**Probable methyltransferase PMT20 (At1g31850), Arabidopsis thaliana**

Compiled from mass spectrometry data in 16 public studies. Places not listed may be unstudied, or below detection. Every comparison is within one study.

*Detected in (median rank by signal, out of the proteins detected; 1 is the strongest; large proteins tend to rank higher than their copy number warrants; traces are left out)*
* leaf	#2100 of 3800 (2 studies, 2000 to 2100)
* cultured cells	#2400 of 5100 (2 studies, 2300 to 2600)
* whole plant	#3500 of 7600 (2 studies, 3300 to 3700)
* root	#2800 of 4800 (3 studies, 1800 to 4200)
* cell suspension culture	#2900 of 4800 (1 study)

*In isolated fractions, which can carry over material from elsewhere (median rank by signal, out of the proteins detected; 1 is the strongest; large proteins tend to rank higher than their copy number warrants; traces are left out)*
* root, plasma membrane	#350 of 4800 (1 study)
* inflorescence, nuclei-enriched extract	#860 of 3200 (1 study)
* cultured cells, clathrin-coated vesicles	#920 of 3400 (1 study)

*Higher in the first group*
* imbibed (48 h) vs after-ripened seeds, monosomal fraction [seeds of Arabidopsis thaliana accession Col-0]: 3.6× (n=3)

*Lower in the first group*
* Cvi-0 vs Col-0, imbibed seeds, monosomal fraction [seeds of Arabidopsis thaliana accession Cvi-0 vs seeds of Arabidopsis thaliana accession Col-0]: 5× (n=3)
* Cvi-0 vs Col-0, imbibed seeds, polysomal fraction [seeds of Arabidopsis thaliana accession Cvi-0 vs seeds of Arabidopsis thaliana accession Col-0]: 4.3× (n=3)
* 24 h white light vs 0 h (etiolated) [whole seedlings of Arabidopsis thaliana Col-0 grown 3 days in the dark]: 2.5× (n=3)
* 72 h white light vs 0 h (etiolated) [whole seedlings of Arabidopsis thaliana Col-0 grown 3 days in the dark]: 2.6× (n=3)
* 96 h white light vs 0 h (etiolated) [whole seedlings of Arabidopsis thaliana Col-0 grown 3 days in the dark]: 2.5× (n=3)
* var1-1 mutant vs wild type, under cold stress at 12 °C [whole Arabidopsis thaliana plants]: 3× (n=3)
* carbon starvation vs control with carbon [Arabidopsis thaliana Col-0 plants]: 10× (n=4)
* carbon starvation vs control with carbon, in atg5 knockout [Arabidopsis thaliana plants]: 8.1× (n=4)
* carbon starvation vs control with carbon, in atg7 knockout [Arabidopsis thaliana plants]: 49× (n=4)
* nitrogen starvation vs control with nitrogen, in atg7 knockout [Arabidopsis thaliana plants]: 1.6× (n=4)
* carbon starvation vs control with carbon, in atg8 nine-gene mutant [Arabidopsis thaliana plants]: 2.5× (n=4)